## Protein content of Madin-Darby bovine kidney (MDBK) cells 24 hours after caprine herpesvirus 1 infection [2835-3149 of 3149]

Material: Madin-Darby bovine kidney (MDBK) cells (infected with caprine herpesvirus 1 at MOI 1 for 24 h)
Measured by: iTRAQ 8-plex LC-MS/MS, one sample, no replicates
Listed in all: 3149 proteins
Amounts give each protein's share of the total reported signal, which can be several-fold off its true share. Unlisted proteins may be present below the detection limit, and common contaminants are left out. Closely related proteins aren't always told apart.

symbol	protein	amount (ppm)
NCBP3	Nuclear cap binding subunit 3	29
CALCOCO2	Calcium binding and coiled-coil domain 2	29
DLGAP5	DLG associated protein 5	28
GNE	Bifunctional UDP-N-acetylglucosamine 2-epimerase/N-acetylmannosamine kinase	28
HTATSF1	HIV-1 Tat specific factor 1	28
LRRFIP1	Uncharacterized protein	28
SLC39A11	Zinc transporter ZIP11	28
DIDO1	Death inducer-obliterator 1	28
EPN2	Epsin 2	28
Q58CU6	Uncharacterized protein C1orf198 homolog	28
ERLEC1	Endoplasmic reticulum lectin 1	28
PACSIN3	Protein kinase C and casein kinase substrate in neurons 3	28
TDRD7	Tudor domain-containing protein 7	28
MLH1	MutL homolog 1	28
GPD2	Glycerol-3-phosphate dehydrogenase, mitochondrial	27
PPP1R9A	Protein phosphatase 1 regulatory subunit 9A	27
CYP2S1	CYP2S1 protein	27
FXR2	Fragile X mental retardation syndrome-related protein 2	27
AAK1	AP2-associated protein kinase 1	27
RNF40	Ring finger protein 40	27
CUEDC2	CUE domain-containing protein 2	27
PRIM2	DNA primase large subunit	27
MAN1B1	alpha-1,2-Mannosidase	27
ZGPAT	Zinc finger CCCH-type with G patch domain-containing protein	27
TTC37	Tetratricopeptide repeat domain 37	27
F1MM04	Tyrosine-protein phosphatase	27
ARHGAP17	Rho GTPase activating protein 17	27
RDH11	Retinol dehydrogenase 11 (all-trans/9-cis/11-cis)	27
ATF7	Uncharacterized protein	27
TNFAIP2	TNF alpha induced protein 2	27
ERCC3	General transcription and DNA repair factor IIH helicase/translocase subunit XPB	27
RRAGC	Ras-related GTP binding C	27
TUBGCP2	Gamma-tubulin complex component	27
P01250	Thymopoietin-2	27
MAN2A2	Alpha-mannosidase	26
STAM2	Signal transducing adaptor molecule (SH3 domain and ITAM motif) 2	26
NFU1	NFU1 iron-sulfur cluster scaffold	26
STK26	Serine/threonine kinase 26	26
PRPF31	Pre-mRNA processing factor 31	26
PDE6D	Retinal rod rhodopsin-sensitive cGMP 3',5'-cyclic phosphodiesterase subunit delta	26
TNS2	Tensin 2	26
CTDSPL2	CTD small phosphatase like 2	26
STAT6	Signal transducer and activator of transcription	26
TRIO	Trio Rho guanine nucleotide exchange factor	26
USE1	Unconventional SNARE in the ER 1 homolog (S. cerevisiae)	26
SMTNL2	Smoothelin-like protein 2	26
PPM1H	Protein phosphatase, Mg2+/Mn2+ dependent 1H	26
RAD51AP1	RAD51 associated protein 1	26
COL5A1	Collagen type V alpha 1 chain	26
SORBS3	SORBS3 protein	26
G3X6B1	Uncharacterized protein	25
MINK1	MINK1 protein	25
ANP32E	Acidic (Leucine-rich) nuclear phosphoprotein 32 family, member E	25
THOC7	THO complex subunit 7 homolog	25
TUBA3E	Tubulin alpha chain	25
TRRAP	Transformation/transcription domain associated protein	25
PTGFRN	Prostaglandin F2 receptor inhibitor	25
HEATR5B	HEAT repeat containing 5B	25
PPOX	Protoporphyrinogen oxidase	25
RAF1	RAF proto-oncogene serine/threonine-protein kinase	25
GNB4	G protein subunit beta 4	25
TIMELESS	Timeless circadian regulator	25
PPIC	Peptidyl-prolyl cis-trans isomerase C	25
NT5DC2	5'-nucleotidase domain containing 2	25
ELP1	Elongator complex protein 1	25
IPO11	Importin 11	25
MAD2L1	Uncharacterized protein	25
LDAH	Lipid droplet associated hydrolase	25
QRICH1	Transcriptional regulator QRICH1	24
GLMP	Glycosylated lysosomal membrane protein	24
MKL1	Megakaryoblastic leukemia (translocation) 1	24
COG3	Component of oligomeric golgi complex 3	24
PHC2	Polyhomeotic homolog 2	24
PDS5B	PDS5 cohesin associated factor B	24
NADK2	NAD kinase 2, mitochondrial	24
CARD11	CARD11 protein	24
OCIAD2	OCIA domain-containing protein 2	24
SACM1L	Phosphatidylinositol-3-phosphatase SAC1	23
PFKFB3	6-phosphofructo-2-kinase/fructose-2, 6-biphosphatase 3	23
AQR	Intron-binding protein aquarius	23
NUDCD3	NudC domain containing 3	23
FOXK1	Forkhead box K1	23
MRPL10	Large ribosomal subunit protein uL10m	23
PLSCR2	Phospholipid scramblase 2	23
ANKS1A	Ankyrin repeat and sterile alpha motif domain containing 1A	23
ECE-1a	Endothelin converting enzyme-1a	23
TERF2	Telomeric repeat binding factor 2	23
ALG11	ALG11, alpha-1,2-mannosyltransferase	23
TSC22D1	TSC22 domain family protein 1	23
MTIF2	Translation initiation factor IF-2, mitochondrial	23
STARD13	StAR related lipid transfer domain containing 13	23
PTBP3	Polypyrimidine tract binding protein 3	23
KNOP1	Lysine-rich nucleolar protein 1	23
PTBP2	PTBP2 protein	23
HAUS6	HAUS augmin like complex subunit 6	23
SEC61A2	Protein transport protein Sec61 subunit alpha isoform 2	22
PHIP	Pleckstrin homology domain interacting protein	22
ATXN3	Ataxin-3	22
MRPL53	Large ribosomal subunit protein mL53	22
COPS6	COP9 signalosome complex subunit 6	22
CAMK2G	Calcium/calmodulin-dependent protein kinase type II subunit gamma	22
ARAF	A-Raf proto-oncogene, serine/threonine kinase	22
STBD1	Starch binding domain 1	22
ENO2	ENO2 protein	22
ANKHD1	Uncharacterized protein	22
TTF2	Transcription termination factor 2	22
SMC6	Structural maintenance of chromosomes 6	22
XXYLT1	Xyloside xylosyltransferase 1	22
NEDD4	Neural precursor cell expressed, developmentally down-regulated 4, E3 ubiquitin protein ligase	22
DDX52	Probable ATP-dependent RNA helicase DDX52	22
DNAJC9	DnaJ homolog subfamily C member 9	22
NAPA	Alpha-soluble NSF attachment protein	21
RFC5	Replication factor C (Activator 1) 5, 36.5kDa	21
EXOC4	EXOC4 protein	21
UBE2O	Ubiquitin conjugating enzyme E2 O	21
NOL8	Nucleolar protein 8	21
MED23	Mediator complex subunit 23	21
DCXR	Dicarbonyl/L-xylulose reductase	21
NACC1	Nucleus accumbens associated 1	21
VIRMA	Vir like m6A methyltransferase associated	21
BACH1	BTB domain and CNC homolog 1	21
HERC5	HECT and RLD domain containing E3 ubiquitin protein ligase 5	21
THADA	THADA, armadillo repeat containing	21
PPP3R1	Calcineurin subunit B type 1	20
EXOSC6	EXOSC6 protein	20
IFI44	Interferon induced protein 44	20
SRSF4	SFRS4 protein	20
PBXIP1	Pre-B-cell leukemia transcription factor-interacting protein 1	20
GPAT3	Glycerol-3-phosphate acyltransferase 3	20
AUP1	AUP1, lipid droplet regulating VLDL assembly factor	20
ALDH3A2	Aldehyde dehydrogenase	20
PCCB	Propionyl-CoA carboxylase beta chain, mitochondrial	20
SCAF4	SR-related CTD associated factor 4	20
PLRG1	Pleiotropic regulator 1	20
STAU2	STAU2 protein	20
ZC3H4	Zinc finger CCCH-type containing 4	19
BRD1	Bromodomain containing 1	19
BPNT1	3'(2'),5'-bisphosphate nucleotidase 1	19
ESF1	ESF1 nucleolar pre-rRNA processing protein homolog	19
CAMK2D	Calcium/calmodulin-dependent protein kinase type II subunit delta	19
ZNRF2	ZNRF2 protein	19
ZBP1	DNA-dependent activator of IFN-regulatory factor	19
METTL9	Protein-L-histidine N-pros-methyltransferase	19
ATG3	Ubiquitin-like-conjugating enzyme ATG3	19
TPRKB	TP53RK binding protein	19
RAB35	RAB35 protein	19
RILPL1	RILP-like protein 1	19
NSD2	Histone-lysine N-methyltransferase	19
NOP9	LOC528833 protein	19
BCL7C	BCL7C protein	19
ABCB4	ATP binding cassette subfamily B member 4	19
PPP1R12C	Protein phosphatase 1 regulatory subunit 12C	19
MAP3K7	Mitogen-activated protein kinase kinase kinase 7	19
ACAP2	ArfGAP with coiled-coil, ankyrin repeat and PH domains 2	18
PPIE	Peptidyl-prolyl cis-trans isomerase E	18
PRPF38B	Pre-mRNA processing factor 38B	18
RAB11FIP1	RAB11 family interacting protein 1	18
PTPN1	Tyrosine-protein phosphatase non-receptor type	18
MCCC2	Methylcrotonoyl-CoA carboxylase 2	18
HIBCH	3-hydroxyisobutyryl-CoA hydrolase, mitochondrial	18
TMEM30A	Cell cycle control protein 50A	18
HGS	Hepatocyte growth factor-regulated tyrosine kinase substrate	18
CCDC91	Coiled-coil domain containing 91	18
LARP6	LARP6 protein	18
GPALPP1	GPALPP motifs-containing protein 1	18
RTN4IP1	NAD(P)H oxidoreductase RTN4IP1, mitochondrial	18
RAI14	Retinoic acid induced 14	18
GSK3A	GSK3A protein	18
CBLB	Cbl proto-oncogene B	18
ARIH1	E3 ubiquitin-protein ligase ARIH1	18
HECTD3	HECTD3 protein	18
VPS39	VPS39, HOPS complex subunit	18
MTA3	Metastasis-associated protein MTA3	18
SUGP1	SF4 protein	18
AGFG2	ArfGAP with FG repeats 2	18
SRC	Tyrosine-protein kinase	18
EP300	E1A binding protein p300	18
NRAS	NRAS protein	18
A0A2H4GTF0	Interferon regulatory factor 3	18
SRGAP2	SLIT-ROBO Rho GTPase-activating protein 2	17
UTP25	Digestive organ expansion factor homolog (zebrafish)	17
Q862L7	Similar to elongation factor 1 alpha	17
EMC8	ER membrane protein complex subunit 8	17
DDX24	DDX24 protein	17
MYO9B	Myosin IXB	17
TRAPPC8	Trafficking protein particle complex subunit 8	17
CPNE2	Copine 2	17
LIG1	DNA ligase	17
MRPS10	Small ribosomal subunit protein uS10m	17
CDK13	Cyclin-dependent kinase 13	17
TNS3	Tensin 3	17
SSSCA1	Sjogren syndrome/scleroderma autoantigen 1	16
NKRF	NKRF protein	16
CTTNBP2NL	CTTNBP2 N-terminal like	16
STAG2	Stromal antigen 2	16
ARHGEF12	Rho guanine nucleotide exchange factor 12	16
PGK2	Phosphoglycerate kinase	16
AGPAT3	1-acylglycerol-3-phosphate O-acyltransferase 3	16
TGS1	Trimethylguanosine synthase 1	16
IBA57	IBA57 homolog, iron-sulfur cluster assembly	16
PDE12	2',5'-phosphodiesterase 12	16
DMAP1	DNA methyltransferase 1 associated protein 1	15
FLOT1	Flotillin-1	15
TNRC6B	Trinucleotide repeat containing 6B	15
COG1	Component of oligomeric golgi complex 1	15
BNIP1	BCL2 interacting protein 1	15
DCTN3	Dynactin subunit 3	15
IAH1	Isoamyl acetate-hydrolyzing esterase 1 homolog	15
TEX264	Testis expressed 264	15
TMCC1	TMCC1 protein	15
STAM	Signal transducing adaptor molecule	15
CHMP4C	Charged multivesicular body protein 4C	15
FIGNL1	Fidgetin like 1	15
TAB2	TGF-beta activated kinase 1/MAP3K7 binding protein 2	15
XIAP	Uncharacterized protein	14
NUMB	Protein numb homolog	14
CDK6	Cyclin dependent kinase 6	14
E1B7J1	Elongation factor 1-alpha	14
NDUFB2	NADH dehydrogenase [ubiquinone] 1 beta subcomplex subunit 2, mitochondrial	14
GNA13	G protein subunit alpha 13	14
SETD1A	SET domain containing 1A	14
WIZ	Widely interspaced zinc finger motifs	14
BTAF1	B-TFIID TATA-box binding protein associated factor 1	14
RTN3	Reticulon	14
HNRNPH2	Heterogeneous nuclear ribonucleoprotein H2	14
EXOC8	Exocyst complex component 8	13
TMEM115	Transmembrane protein 115	13
NUP188	NUP188 protein	13
E1BBP7	Histone H4	13
PDP1	[Pyruvate dehydrogenase [acetyl-transferring]]-phosphatase 1, mitochondrial	13
ASCC2	Activating signal cointegrator 1 complex subunit 2	13
THOC1	THO complex 1	13
SAAL1	Serum amyloid A like 1	13
BCL2L13	Uncharacterized protein	13
ALDH3B1	Aldehyde dehydrogenase family 3 member B1	13
LOC616948	TRIM	13
OAS1	2'-5'-oligoadenylate synthetase	13
TTC15	TTC15 protein	13
PKN2	Protein kinase N2	13
MAPKAPK3	MAP kinase-activated protein kinase 3	12
EEF2K	Eukaryotic elongation factor 2 kinase	12
CCNT1	Cyclin-T1	12
CCDC134	Coiled-coil domain containing 134	12
STK38L	Non-specific serine/threonine protein kinase	12
FUCA1	Tissue alpha-L-fucosidase	12
RBM5	RNA-binding protein 5	12
CREG1	Cellular repressor of E1A stimulated genes 1	12
SUMO3	Small ubiquitin-related modifier 3	12
SIPA1L3	Signal induced proliferation associated 1 like 3	12
PLEKHA2	Pleckstrin homology domain-containing family A member 2	12
ZCCHC8	Zinc finger CCHC-type containing 8	12
DHX37	DEAH-box helicase 37	12
NDUFAF3	NADH dehydrogenase [ubiquinone] 1 alpha subcomplex assembly factor 3	12
PLXNB1	Plexin B1	12
GNPDA2	Glucosamine-6-phosphate deaminase 2	11
ATPAF1	ATP synthase mitochondrial F1 complex assembly factor 1	11
RSF1	Remodeling and spacing factor 1	11
CHD3	Chromodomain helicase DNA binding protein 3	11
RIOK2	RIO kinase 2	11
TLK1	Tousled like kinase 1	11
NDUFS6	NADH dehydrogenase [ubiquinone] iron-sulfur protein 6, mitochondrial	11
HSPA4L	Heat shock protein family A (Hsp70) member 4 like	10
E1BHJ0	Profilin	10
CDK5	Cyclin-dependent kinase 5	10
STK25	Serine/threonine-protein kinase 25	10
ATP13A3	Cation-transporting ATPase	10
AAAS	Achalasia, adrenocortical insufficiency, alacrimia (Allgrove, triple-A)	10
GCC2	GRIP and coiled-coil domain containing 2	9.7
EPN1	Epsin 1	9.7
WIPF3	WAS/WASL interacting protein family member 3	9.6
TSC22D4	TSC22 domain family, member 4	9.4
VPS52	VPS52, GARP complex subunit	9.4
ATOX1	Copper transport protein ATOX1	9.2
INTS7	Integrator complex subunit 7	9.1
NELFE	Negative elongation factor E	9.1
PRC1	Protein regulator of cytokinesis 1	8.9
TOM1L1	Target of myb1 like 1 membrane trafficking protein	8.7
PTPRA	Receptor-type tyrosine-protein phosphatase	8.7
CSTF2	CSTF2 protein	8.6
ETS1	ETS proto-oncogene 1, transcription factor	8.5
AATF	Apoptosis antagonizing transcription factor	8.4
BICC1	BicC family RNA binding protein 1	8.1
XAB2	XPA binding protein 2	8
BPTF	Bromodomain PHD finger transcription factor	7.9
PLPBP	Pyridoxal phosphate homeostasis protein	7.8
METTL1	tRNA (guanine-N(7)-)-methyltransferase	7.7
PCCA	PCCA protein	7.7
PLOD2	PLOD2 protein	7.7
B1PK18	1,4-alpha-glucan branching enzyme 1	7.6
GAMT	Guanidinoacetate N-methyltransferase	7.6
TRMT5	tRNA (guanine(37)-N(1))-methyltransferase	7.5
CSKMT	Methyltransferase like 12	7.5
WDR7	WD repeat domain 7	7.3
PRKACA	cAMP-dependent protein kinase catalytic subunit alpha	7.2
SENP3	Uncharacterized protein	7.2
DOHH	Deoxyhypusine hydroxylase	6.7
CRIP2	Cysteine-rich protein 2	6.7
TOR1B	Torsin family 1 member B	6.6
VASN	Slit-like 2	6.5
PIK3C2A	Phosphatidylinositol 4-phosphate 3-kinase C2 domain-containing subunit alpha	6.3
G5E6Q3	Uncharacterized protein	6.2
ARNT	Aryl hydrocarbon receptor nuclear translocator	6.2
PEX5	Peroxisomal targeting signal 1 receptor	6.2
CLPTM1	Putative lipid scramblase CLPTM1	5.8
G3MZT9	Uncharacterized protein	5.7
YBX2	Y-box binding protein 2	5.6
IMPA1	Inositol-1-monophosphatase	5.3
ENOPH1	Enolase-phosphatase E1	4.9
BRD2	Bromodomain-containing protein 2	4.8
HBS1L	HBS1-like protein	4.4
NDFIP1	Nedd4 family interacting protein 1	3.9
ZC3HC1	Zinc finger, C3HC type 1	3.6
ARVCF	ARVCF, delta catenin family member	3.6
GGA2	Golgi associated, gamma adaptin ear containing, ARF binding protein 2	2.6
YIF1B	Yip1 interacting factor homolog B, membrane trafficking protein	2.4